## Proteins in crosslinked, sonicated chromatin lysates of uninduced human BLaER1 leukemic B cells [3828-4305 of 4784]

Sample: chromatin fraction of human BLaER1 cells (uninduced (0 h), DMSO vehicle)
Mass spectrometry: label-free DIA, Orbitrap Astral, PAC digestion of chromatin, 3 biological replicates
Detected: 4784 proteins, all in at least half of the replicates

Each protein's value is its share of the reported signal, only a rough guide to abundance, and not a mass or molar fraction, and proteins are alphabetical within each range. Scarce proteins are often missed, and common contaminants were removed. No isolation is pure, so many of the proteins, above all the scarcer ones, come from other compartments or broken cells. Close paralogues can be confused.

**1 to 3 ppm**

| Gene | Protein name |
| --- | --- |
| AAR2 | Protein AAR2 homolog |
| ABHD17B | Alpha/beta hydrolase domain-containing protein 17B |
| ABI2 | Abl interactor 2 |
| ACAD8 | Isobutyryl-CoA dehydrogenase, mitochondrial |
| ACAP1 | Arf-GAP with coiled-coil, ANK repeat and PH domain-containing protein 1 |
| ACSL5 | Long-chain-fatty-acid--CoA ligase 5 |
| ACTR5 | Actin-related protein 5 |
| ACTR8 | Actin-related protein 8 |
| ACYP2 | Acylphosphatase-2 |
| ADGRE5 | Adhesion G protein-coupled receptor E5 |
| ADI1 | Acireductone dioxygenase |
| AGAP2 | Arf-GAP with GTPase, ANK repeat and PH domain-containing protein 2 |
| AGTPBP1 | Cytosolic carboxypeptidase 1 |
| AKAP13 | A-kinase anchor protein 13 |
| AMDHD2 | N-acetylglucosamine-6-phosphate deacetylase |
| AMOT | Angiomotin |
| ANKRD13A | Ankyrin repeat domain-containing protein 13A |
| ANLN | Anillin |
| AP1S1 | AP-1 complex subunit sigma-1A |
| APOOL | MICOS complex subunit MIC27 |
| APTX | Aprataxin |
| ARAP1 | Arf-GAP with Rho-GAP domain, ANK repeat and PH domain-containing protein 1 |
| ARFIP2 | Arfaptin-2 |
| ARHGAP15 | Rho GTPase-activating protein 15 |
| ARHGAP30 | Rho GTPase-activating protein 30 |
| ARIH2 | E3 ubiquitin-protein ligase ARIH2 |
| ARL14EP | ARL14 effector protein |
| ARMH3 | Armadillo-like helical domain-containing protein 3 |
| ASDURF | ASNSD1 upstream open reading frame protein |
| ASPH | Aspartyl/asparaginyl beta-hydroxylase |
| ATAD5 | ATPase family AAA domain-containing protein 5 |
| ATG2B | Autophagy-related protein 2 homolog B |
| ATM | Serine-protein kinase ATM |
| ATP1A3 | Sodium/potassium-transporting ATPase subunit alpha-3 |
| ATR | Serine/threonine-protein kinase ATR |
| AUH | Methylglutaconyl-CoA hydratase, mitochondrial |
| AVL9 | Late secretory pathway protein AVL9 homolog |
| B3GALT6 | Beta-1,3-galactosyltransferase 6 |
| B4GALT1 | Beta-1,4-galactosyltransferase 1 |
| BAG3 | BAG family molecular chaperone regulator 3 |
| BASP1 | Brain acid soluble protein 1 |
| BCL9L | B-cell CLL/lymphoma 9-like protein |
| BCS1L | Mitochondrial chaperone BCS1 |
| BIRC5 | Baculoviral IAP repeat-containing protein 5 |
| BLVRB | Flavin reductase (NADPH) |
| BORCS7 | BLOC-1-related complex subunit 7 |
| BRD9 | Bromodomain-containing protein 9 |
| BRF1 | Transcription factor IIIB 90 kDa subunit |
| BUB1 | Mitotic checkpoint serine/threonine-protein kinase BUB1 |
| C2CD5 | C2 domain-containing protein 5 |
| C3orf38 | Uncharacterized protein C3orf38 |
| CA2 | Carbonic anhydrase 2 |
| CACTIN | Splicing factor Cactin |
| CAMK1D | Calcium/calmodulin-dependent protein kinase type 1D |
| CARD11 | Caspase recruitment domain-containing protein 11 |
| CARMIL2 | Capping protein, Arp2/3 and myosin-I linker protein 2 |
| CASP8 | Caspase-8 |
| CBLL1 | E3 ubiquitin-protein ligase Hakai |
| CBX4 | E3 SUMO-protein ligase CBX4 |
| CCDC134 | Coiled-coil domain-containing protein 134 |
| CCDC22 | Coiled-coil domain-containing protein 22 |
| CCDC93 | Coiled-coil domain-containing protein 93 |
| CCM2 | Cerebral cavernous malformations 2 protein |
| CCNH | Cyclin-H |
| CCNL2 | Cyclin-L2 |
| CDC16 | Cell division cycle protein 16 homolog |
| CDIPT | CDP-diacylglycerol--inositol 3-phosphatidyltransferase |
| CDKAL1 | Threonylcarbamoyladenosine tRNA methylthiotransferase |
| CERT1 | Ceramide transfer protein |
| CGAS | Cyclic GMP-AMP synthase |
| CHM | Rab proteins geranylgeranyltransferase component A 1 |
| CHMP3 | Charged multivesicular body protein 3 |
| CIT | Citron Rho-interacting kinase |
| CLCN7 | H(+)/Cl(-) exchange transporter 7 |
| CLK3 | Dual specificity protein kinase CLK3 |
| CLPTM1 | Putative lipid scramblase CLPTM1 |
| CLSPN | Claspin |
| CNOT4 | CCR4-NOT transcription complex subunit 4 |
| COASY | Bifunctional coenzyme A synthase |
| COG4 | Conserved oligomeric Golgi complex subunit 4 |
| COMMD3 | COMM domain-containing protein 3 |
| COQ8A | Atypical kinase COQ8A, mitochondrial |
| COX6A1 | Cytochrome c oxidase subunit 6A1, mitochondrial |
| CPPED1 | Serine/threonine-protein phosphatase CPPED1 |
| CPT1A | Carnitine O-palmitoyltransferase 1, liver isoform |
| CRAT | Carnitine O-acetyltransferase |
| CRK | Adapter molecule crk |
| CST7 | Cystatin-F |
| CTCF | Transcriptional repressor CTCF |
| CTPS2 | CTP synthase 2 |
| CTU2 | Cytoplasmic tRNA 2-thiolation protein 2 |
| CWF19L2 | CWF19-like protein 2 |
| CYRIA | CYFIP-related Rac1 interactor A |
| DCTN6 | Dynactin subunit 6 |
| DDX10 | Probable ATP-dependent RNA helicase DDX10 |
| DDX31 | ATP-dependent DNA helicase DDX31 |
| DERPC | Decreased expression in renal and prostate cancer protein |
| DGKA | Diacylglycerol kinase alpha |
| DGKZ | Diacylglycerol kinase zeta |
| DHX34 | Probable ATP-dependent RNA helicase DHX34 |
| DHX40 | Probable ATP-dependent RNA helicase DHX40 |
| DHX57 | Putative ATP-dependent RNA helicase DHX57 |
| DNAJC5 | DnaJ homolog subfamily C member 5 |
| DTL | Denticleless protein homolog |
| DUS2 | tRNA-dihydrouridine(20) synthase [NAD(P)+]-like |
| DYM | Dymeclin |
| DYRK1A | Dual specificity tyrosine-phosphorylation-regulated kinase 1A |
| EDC3 | Enhancer of mRNA-decapping protein 3 |
| EGLN1 | Egl nine homolog 1 |
| EIF2AK4 | eIF-2-alpha kinase GCN2 |
| EIF4EBP2 | Eukaryotic translation initiation factor 4E-binding protein 2 |
| ELOA | Elongin-A |
| ELP4 | Elongator complex protein 4 |
| ELP5 | Elongator complex protein 5 |
| EMC2 | ER membrane protein complex subunit 2 |
| EPHX1 | Epoxide hydrolase 1 |
| ERCC3 | General transcription and DNA repair factor IIH helicase/translocase subunit XPB |
| ERCC5 | DNA excision repair protein ERCC-5 |
| ESCO2 | N-acetyltransferase ESCO2 |
| ESF1 | ESF1 homolog |
| ETNK1 | Ethanolamine kinase 1 |
| ETS1 | Protein C-ets-1 |
| FAHD1 | Oxaloacetate tautomerase FAHD1, mitochondrial |
| FAM111A | Serine protease FAM111A |
| FAM114A2 | Protein FAM114A2 |
| FAM120C | Constitutive coactivator of PPAR-gamma-like protein 2 |
| FAM133B | Protein FAM133B |
| FARP1 | FERM, ARHGEF and pleckstrin domain-containing protein 1 |
| FECH | Ferrochelatase, mitochondrial |
| FHOD1 | FH1/FH2 domain-containing protein 1 |
| FIGNL1 | Fidgetin-like protein 1 |
| FLAD1 | FAD synthase |
| FN3KRP | Ketosamine-3-kinase |
| FOSL2 | Fos-related antigen 2 |
| FUNDC2 | FUN14 domain-containing protein 2 |
| GAB1 | GRB2-associated-binding protein 1 |
| GALM | Galactose mutarotase |
| GALNT1 | Polypeptide N-acetylgalactosaminyltransferase 1 |
| GATB | Glutamyl-tRNA(Gln) amidotransferase subunit B, mitochondrial |
| GCC2 | GRIP and coiled-coil domain-containing protein 2 |
| GEMIN6 | Gem-associated protein 6 |
| GEN1 | Flap endonuclease GEN homolog 1 |
| GGA2 | ADP-ribosylation factor-binding protein GGA2 |
| GHDC | GH3 domain-containing protein |
| GLB1 | Beta-galactosidase |
| GMPPA | Mannose-1-phosphate guanylyltransferase regulatory subunit alpha |
| GNA11 | Guanine nucleotide-binding protein subunit alpha-11 |
| GNA13 | Guanine nucleotide-binding protein subunit alpha-13 |
| GNG7 | Guanine nucleotide-binding protein G(I)/G(S)/G(O) subunit gamma-7 |
| GNS | N-acetylglucosamine-6-sulfatase |
| GOLM2 | Protein GOLM2 |
| GON7 | EKC/KEOPS complex subunit GON7 |
| GPT2 | Alanine aminotransferase 2 |
| GRB10 | Growth factor receptor-bound protein 10 |
| GSDMD | Gasdermin-D |
| GTF2H3 | General transcription factor IIH subunit 3 |
| GTPBP6 | Putative GTP-binding protein 6 |
| HAUS2 | HAUS augmin-like complex subunit 2 |
| HAUS4 | HAUS augmin-like complex subunit 4 |
| HDAC3 | Histone deacetylase 3 |
| HDAC7 | Histone deacetylase 7 |
| HEBP1 | Heme-binding protein 1 |
| HEBP2 | Heme-binding protein 2 |
| HERC2 | E3 ubiquitin-protein ligase HERC2 |
| HIVEP2 | Transcription factor HIVEP2 |
| HMCES | Abasic site processing protein HMCES |
| HOMER1 | Homer protein homolog 1 |
| HTRA2 | Serine protease HTRA2, mitochondrial |
| IAH1 | Isoamyl acetate-hydrolyzing esterase 1 homolog |
| IL16 | Pro-interleukin-16 |
| IQGAP3 | Ras GTPase-activating-like protein IQGAP3 |
| IRF2BPL | Probable E3 ubiquitin-protein ligase IRF2BPL |
| KANSL1 | KAT8 regulatory NSL complex subunit 1 |
| KANSL3 | KAT8 regulatory NSL complex subunit 3 |
| KAT8 | Histone acetyltransferase KAT8 |
| KATNA1 | Katanin p60 ATPase-containing subunit A1 |
| KATNB1 | Katanin p80 WD40 repeat-containing subunit B1 |
| KCMF1 | E3 ubiquitin-protein ligase KCMF1 |
| KCTD15 | BTB/POZ domain-containing protein KCTD15 |
| KDM6A/UTY | Lysine-specific demethylase 6A |
| KHDC4 | KH homology domain-containing protein 4 |
| KIAA2013 | Uncharacterized protein KIAA2013 |
| KIF1B | Kinesin-like protein KIF1B |
| KIFBP | KIF-binding protein |
| KMT2A | Histone-lysine N-methyltransferase 2A |
| KNOP1 | Lysine-rich nucleolar protein 1 |
| KTI12 | Protein KTI12 homolog |
| L2HGDH | L-2-hydroxyglutarate dehydrogenase, mitochondrial |
| L3MBTL2 | Lethal(3)malignant brain tumor-like protein 2 |
| LAGE3 | EKC/KEOPS complex subunit LAGE3 |
| LCMT1 | Leucine carboxyl methyltransferase 1 |
| LGALS8 | Galectin-8 |
| LIG4 | DNA ligase 4 |
| LRPAP1 | Alpha-2-macroglobulin receptor-associated protein |
| LRR1 | Leucine-rich repeat protein 1 |
| LRRC20 | Leucine-rich repeat-containing protein 20 |
| LRRC57 | Leucine-rich repeat-containing protein 57 |
| LRRFIP2 | Leucine-rich repeat flightless-interacting protein 2 |
| LY75 | Lymphocyte antigen 75 |
| MACO1 | Macoilin |
| MAP3K4 | Mitogen-activated protein kinase kinase kinase 4 |
| MAP4K1 | Mitogen-activated protein kinase kinase kinase kinase 1 |
| MAP4K2 | Mitogen-activated protein kinase kinase kinase kinase 2 |
| MBD1 | Methyl-CpG-binding domain protein 1 |
| MBOAT7 | Membrane-bound acylglycerophosphatidylinositol O-acyltransferase MBOAT7 |
| MCM3AP | Germinal-center associated nuclear protein |
| MECR | Enoyl-[acyl-carrier-protein] reductase, mitochondrial |
| MED11 | Mediator of RNA polymerase II transcription subunit 11 |
| MED12 | Mediator of RNA polymerase II transcription subunit 12 |
| MED14 | Mediator of RNA polymerase II transcription subunit 14 |
| MED22 | Mediator of RNA polymerase II transcription subunit 22 |
| MED25 | Mediator of RNA polymerase II transcription subunit 25 |
| MED9 | Mediator of RNA polymerase II transcription subunit 9 |
| MEF2A | Myocyte-specific enhancer factor 2A |
| MEN1 | Menin |
| METTL26 | Methyltransferase-like 26 |
| MEX3C | RNA-binding E3 ubiquitin-protein ligase MEX3C |
| MFN2 | Mitofusin-2 |
| MGME1 | Mitochondrial genome maintenance exonuclease 1 |
| Mgu | Uroporphyrinogen-III synthase |
| MIA2 | Melanoma inhibitory activity protein 2 |
| MICALL1 | MICAL-like protein 1 |
| MICOS13 | MICOS complex subunit MIC13 |
| MID1IP1 | Mid1-interacting protein 1 |
| MIPEP | Mitochondrial intermediate peptidase |
| MITD1 | MIT domain-containing protein 1 |
| MLH1 | DNA mismatch repair protein Mlh1 |
| MRGBP | MRG/MORF4L-binding protein |
| MRRF | Ribosome-recycling factor, mitochondrial |
| MRTFB | Myocardin-related transcription factor B |
| MSH3 | DNA mismatch repair protein Msh3 |
| MTA3 | Metastasis-associated protein MTA3 |
| MTCL2 | Microtubule cross-linking factor 2 |
| MTERF3 | Transcription termination factor 3, mitochondrial |
| MTHFSD | Methenyltetrahydrofolate synthase domain-containing protein |
| MTMR12 | Myotubularin-related protein 12 |
| MTMR6 | Phosphatidylinositol-3,5-bisphosphate 3-phosphatase MTMR6 |
| MTX1 | Metaxin-1 |
| MYL4 | Myosin light chain 4 |
| MYO1C | Unconventional myosin-Ic |
| MYO1D | Unconventional myosin-Id |
| MZT2A | Mitotic-spindle organizing protein 2A |
| NAA40 | N-alpha-acetyltransferase 40 |
| NABP2 | SOSS complex subunit B1 |
| NADSYN1 | Glutamine-dependent NAD(+) synthetase |
| NBAS | NBAS subunit of NRZ tethering complex |
| NBEAL2 | Neurobeachin-like protein 2 |
| NCDN | Neurochondrin |
| NCKIPSD | NCK-interacting protein with SH3 domain |
| NCOR2 | Nuclear receptor corepressor 2 |
| NDUFAF1 | Complex I intermediate-associated protein 30, mitochondrial |
| NDUFAF7 | Protein arginine methyltransferase NDUFAF7, mitochondrial |
| NDUFV3 | NADH dehydrogenase [ubiquinone] flavoprotein 3, mitochondrial |
| NEPRO | Nucleolus and neural progenitor protein |
| NFATC2IP | NFATC2-interacting protein |
| NFKB2 | Nuclear factor NF-kappa-B p100 subunit |
| NFU1 | NFU1 iron-sulfur cluster scaffold homolog, mitochondrial |
| NGDN | Neuroguidin |
| NISCH | Nischarin |
| NKRF | NF-kappa-B-repressing factor |
| NME4 | Nucleoside diphosphate kinase, mitochondrial |
| NOL12 | Nucleolar protein 12 |
| NOP10 | H/ACA ribonucleoprotein complex subunit 3 |
| NOTCH2 | Neurogenic locus notch homolog protein 2 |
| NPC1 | NPC intracellular cholesterol transporter 1 |
| NPTN | Neuroplastin |
| NSMCE3 | Non-structural maintenance of chromosomes element 3 homolog |
| NUDT4 | Diphosphoinositol polyphosphate phosphohydrolase 2 |
| NUP42 | Nucleoporin NUP42 |
| NVL | Nuclear valosin-containing protein-like |
| OAS3 | 2'-5'-oligoadenylate synthase 3 |
| ORC2 | Origin recognition complex subunit 2 |
| ORC4 | Origin recognition complex subunit 4 |
| OTUD4 | OTU domain-containing protein 4 |
| OXSM | 3-oxoacyl-[acyl-carrier-protein] synthase, mitochondrial |
| PAG1 | Phosphoprotein associated with glycosphingolipid-enriched microdomains 1 |
| PAK4 | Serine/threonine-protein kinase PAK 4 |
| PANK4 | 4'-phosphopantetheine phosphatase |
| PARP12 | Protein mono-ADP-ribosyltransferase PARP12 |
| PAXBP1 | PAX3- and PAX7-binding protein 1 |
| PCCB | Propionyl-CoA carboxylase beta chain, mitochondrial |
| PCYT2 | Ethanolamine-phosphate cytidylyltransferase |
| PEX5 | Peroxisomal targeting signal 1 receptor |
| PHF20L1 | PHD finger protein 20-like protein 1 |
| PHKB | Phosphorylase b kinase regulatory subunit beta |
| PHRF1 | PHD and RING finger domain-containing protein 1 |
| PIGS | GPI-anchor transamidase component PIGS |
| PIK3C2B | Phosphatidylinositol 4-phosphate 3-kinase C2 domain-containing subunit beta |
| PLOD1 | Procollagen-lysine,2-oxoglutarate 5-dioxygenase 1 |
| PLXND1 | Plexin-D1 |
| PMF1 | Polyamine-modulated factor 1 |
| PNISR | Arginine/serine-rich protein PNISR |
| PNPO | Pyridoxine-5'-phosphate oxidase |
| POGK | Pogo transposable element with KRAB domain |
| POGLUT1 | Protein O-glucosyltransferase 1 |
| POLR3F | DNA-directed RNA polymerase III subunit RPC6 |
| POP7 | Ribonuclease P protein subunit p20 |
| PPCS | Phosphopantothenate--cysteine ligase |
| PPP1R21 | Protein phosphatase 1 regulatory subunit 21 |
| PPP6R2 | Serine/threonine-protein phosphatase 6 regulatory subunit 2 |
| PRDM10 | PR domain zinc finger protein 10 |
| PRKX/PRKY | cAMP-dependent protein kinase catalytic subunit PRKX |
| PRRC2B | Protein PRRC2B |
| PRUNE1 | Exopolyphosphatase PRUNE1 |
| PSMC3IP | Homologous-pairing protein 2 homolog |
| PTGES2 | Prostaglandin E synthase 2 |
| PTK7 | Inactive tyrosine-protein kinase 7 |
| PTPRA | Receptor-type tyrosine-protein phosphatase alpha |
| PTRH1 | Peptidyl-tRNA hydrolase |
| RAB13 | Ras-related protein Rab-13 |
| RAB35 | Ras-related protein Rab-35 |
| RAB5A | Ras-related protein Rab-5A |
| RABEPK | Rab9 effector protein with kelch motifs |
| RABGAP1L | Rab GTPase-activating protein 1-like |
| RABGGTA | Geranylgeranyl transferase type-2 subunit alpha |
| RAF1 | RAF proto-oncogene serine/threonine-protein kinase |
| RAI1 | Retinoic acid-induced protein 1 |
| RANBP10 | Ran-binding protein 10 |
| RAPGEF1 | Rap guanine nucleotide exchange factor 1 |
| RASA1 | Ras GTPase-activating protein 1 |
| RASIP1 | Ras-interacting protein 1 |
| RB1CC1 | RB1-inducible coiled-coil protein 1 |
| RBM19 | Probable RNA-binding protein 19 |
| RDH13 | Retinol dehydrogenase 13 |
| RECQL4 | ATP-dependent DNA helicase Q4 |
| RFX5 | DNA-binding protein RFX5 |
| RGS19 | Regulator of G-protein signaling 19 |
| RHOG | Rho-related GTP-binding protein RhoG |
| RIGI | Antiviral innate immune response receptor RIG-I |
| RMDN1 | Regulator of microtubule dynamics protein 1 |
| RMI1 | RecQ-mediated genome instability protein 1 |
| RMND1 | Required for meiotic nuclear division protein 1 homolog |
| RNF113A | E3 ubiquitin-protein ligase RNF113A |
| RNF14 | E3 ubiquitin-protein ligase RNF14 |
| RNF181 | E3 ubiquitin-protein ligase RNF181 |
| RNF25 | E3 ubiquitin-protein ligase RNF25 |
| RPP40 | Ribonuclease P protein subunit p40 |
| RREB1 | Ras-responsive element-binding protein 1 |
| RRN3 | RNA polymerase I-specific transcription initiation factor RRN3 |
| RSRC1 | Serine/Arginine-related protein 53 |
| RSRC2 | Arginine/serine-rich coiled-coil protein 2 |
| RTF2 | Replication termination factor 2 |
| SARM1 | NAD(+) hydrolase SARM1 |
| SCLY | Selenocysteine lyase |
| SEC24A | Protein transport protein Sec24A |
| SELENOO | Protein adenylyltransferase SelO, mitochondrial |
| SENP3 | Sentrin-specific protease 3 |
| SETD7 | Histone-lysine N-methyltransferase SETD7 |
| SETDB1 | Histone-lysine N-methyltransferase SETDB1 |
| SETMAR | Histone-lysine N-methyltransferase SETMAR |
| SIRT1 | NAD-dependent protein deacetylase sirtuin-1 |
| SIRT6 | NAD-dependent protein deacylase sirtuin-6 |
| SKA1 | SKA complex subunit 1 |
| SLC12A2 | Solute carrier family 12 member 2 |
| SLC12A6 | Solute carrier family 12 member 6 |
| SLC25A10 | Mitochondrial dicarboxylate carrier |
| SLC25A32 | Solute carrier family 25 member 32 |
| SLC27A2 | Long-chain fatty acid transport protein 2 |
| SLC2A3/SLC2A14 | Solute carrier family 2, facilitated glucose transporter member 3 |
| SLC30A7 | Zinc transporter 7 |
| SLC39A10 | Zinc transporter ZIP10 |
| SLC5A6 | Sodium-dependent multivitamin transporter |
| SLFN5 | Schlafen family member 5 |
| SMARCAL1 | SWI/SNF-related matrix-associated actin-dependent regulator of chromatin subfamily A-like protein 1 |
| SMC5 | Structural maintenance of chromosomes protein 5 |
| SMG1 | Serine/threonine-protein kinase SMG1 |
| SMG5 | Nonsense-mediated mRNA decay factor SMG5 |
| SMG9 | Nonsense-mediated mRNA decay factor SMG9 |
| SNF8 | Vacuolar-sorting protein SNF8 |
| SNIP1 | Smad nuclear-interacting protein 1 |
| SOAT1 | Sterol O-acyltransferase 1 |
| SPG21 | Maspardin |
| SPOUT1 | 28S rRNA (uridine-N(3))-methyltransferase |
| SPRY4 | Protein sprouty homolog 4 |
| STAM2 | Signal transducing adapter molecule 2 |
| STAMBP | STAM-binding protein |
| STEAP3 | Metalloreductase STEAP3 |
| STIM1 | Stromal interaction molecule 1 |
| STK11IP | Serine/threonine-protein kinase 11-interacting protein |
| STMN3 | Stathmin-3 |
| SURF6 | Surfeit locus protein 6 |
| SUV39H1 | Histone-lysine N-methyltransferase SUV39H1 |
| SYNJ2BP | Synaptojanin-2-binding protein |
| SYNRG | Synergin gamma |
| TADA1 | Transcriptional adapter 1 |
| TAF5 | Transcription initiation factor TFIID subunit 5 |
| TAMM41 | Phosphatidate cytidylyltransferase, mitochondrial |
| TARBP1 | tRNA (guanosine(18)-2'-O)-methyltransferase TARBP1 |
| TAX1BP1 | Tax1-binding protein 1 |
| TAX1BP3 | Tax1-binding protein 3 |
| TBC1D1 | TBC1 domain family member 1 |
| TBC1D22A | TBC1 domain family member 22A |
| TBC1D23 | TBC1 domain family member 23 |
| TFB2M | Dimethyladenosine transferase 2, mitochondrial |
| TFE3 | Transcription factor E3 |
| TGOLN2 | Trans-Golgi network integral membrane protein 2 |
| THOC5 | THO complex subunit 5 |
| TIMELESS | Protein timeless homolog |
| TIMM10B | Mitochondrial import inner membrane translocase subunit Tim10 B |
| TIMM23 | Mitochondrial import inner membrane translocase subunit Tim23 |
| TIMM29 | Mitochondrial import inner membrane translocase subunit Tim29 |
| TIPIN | TIMELESS-interacting protein |
| TMEM126A | Transmembrane protein 126A |
| TMEM131L | Transmembrane protein 131-like |
| TMEM165 | Putative divalent cation/proton antiporter TMEM165 |
| TNFAIP2 | Tumor necrosis factor alpha-induced protein 2 |
| TNRC6A | Trinucleotide repeat-containing gene 6A protein |
| TNS3 | Tensin-3 |
| TOM1 | Target of Myb1 membrane trafficking protein |
| TOMM5 | Mitochondrial import receptor subunit TOM5 homolog |
| TOMM6 | Mitochondrial import receptor subunit TOM6 homolog |
| TONSL | Tonsoku-like protein |
| TOPBP1 | DNA topoisomerase 2-binding protein 1 |
| TPM1 | Tropomyosin alpha-1 chain |
| TRAPPC13 | Trafficking protein particle complex subunit 13 |
| TRAPPC2L | Trafficking protein particle complex subunit 2-like protein |
| TRAPPC9 | Trafficking protein particle complex subunit 9 |
| TRIM21 | E3 ubiquitin-protein ligase TRIM21 |
| TRIM27 | Zinc finger protein RFP |
| TRIM32 | E3 ubiquitin-protein ligase TRIM32 |
| TRIM65 | E3 ubiquitin-protein ligase TRIM65 |
| TRIP10 | Cdc42-interacting protein 4 |
| TSC2 | Tuberin |
| TSEN2 | tRNA-splicing endonuclease subunit Sen2 |
| TTC39C | Tetratricopeptide repeat protein 39C |
| TUBGCP4 | Gamma-tubulin complex component 4 |
| UBAC1 | Ubiquitin-associated domain-containing protein 1 |
| UBE2H | Ubiquitin-conjugating enzyme E2 H |
| UBE3C | Ubiquitin-protein ligase E3C |
| UBL7 | Ubiquitin-like protein 7 |
| UBR1 | E3 ubiquitin-protein ligase UBR1 |
| UGT8 | 2-hydroxyacylsphingosine 1-beta-galactosyltransferase |
| UQCC2 | Ubiquinol-cytochrome c reductase complex assembly factor 2 |
| UQCC6 | Ubiquinol-cytochrome c reductase complex assembly factor 6 |
| URB1 | Nucleolar pre-ribosomal-associated protein 1 |
| URM1 | Ubiquitin-related modifier 1 |
| UTP6 | U3 small nucleolar RNA-associated protein 6 homolog |
| UTRN | Utrophin |
| VAC14 | Protein VAC14 homolog |
| VARS2 | Valine--tRNA ligase, mitochondrial |
| VMA12 | Vacuolar ATPase assembly protein VMA12 |
| VMA21 | Vacuolar ATPase assembly integral membrane protein VMA21 |
| VPS36 | Vacuolar protein-sorting-associated protein 36 |
| VPS39 | Vam6/Vps39-like protein |
| VPS50 | Syndetin |
| VPS52 | Vacuolar protein sorting-associated protein 52 homolog |
| VPS72 | Vacuolar protein sorting-associated protein 72 homolog |
| VRK2 | Serine/threonine-protein kinase VRK2 |
| VRK3 | Serine/threonine-protein kinase VRK3 |
| WBP2 | WW domain-binding protein 2 |
| WBP4 | WW domain-binding protein 4 |
| WDFY1 | WD repeat and FYVE domain-containing protein 1 |
| WDR44 | WD repeat-containing protein 44 |
| WDR48 | WD repeat-containing protein 48 |
| WDR55 | WD repeat-containing protein 55 |
| WDR62 | WD repeat-containing protein 62 |
| WDR74 | WD repeat-containing protein 74 |
| WDR76 | WD repeat-containing protein 76 |
| YEATS2 | YEATS domain-containing protein 2 |
| YJU2 | Splicing factor YJU2 |
| YTHDC2 | 3'-5' RNA helicase YTHDC2 |
| ZBED1 | E3 SUMO-protein ligase ZBED1 |
| ZBTB10 | Zinc finger and BTB domain-containing protein 10 |
| ZC3H12D | Probable ribonuclease ZC3H12D |
| ZFAND5 | AN1-type zinc finger protein 5 |
| ZGPAT | Zinc finger CCCH-type with G patch domain-containing protein |
| ZMYM3 | Zinc finger MYM-type protein 3 |
| ZNF143 | Zinc finger protein 143 |
| ZNF217 | Zinc finger protein 217 |
| ZNF346 | Zinc finger protein 346 |
| ZNF48 | Zinc finger protein 48 |
| ZNF574 | Zinc finger protein 574 |
| ZNF629 | Zinc finger protein 629 |
| ZNF687 | Zinc finger protein 687 |
| ZNF813 | Zinc finger protein 813 |
| ZNHIT2 | Zinc finger HIT domain-containing protein 2 |
| ZNHIT6 | Box C/D snoRNA protein 1 |
| ZZEF1 | Zinc finger ZZ-type and EF-hand domain-containing protein 1 |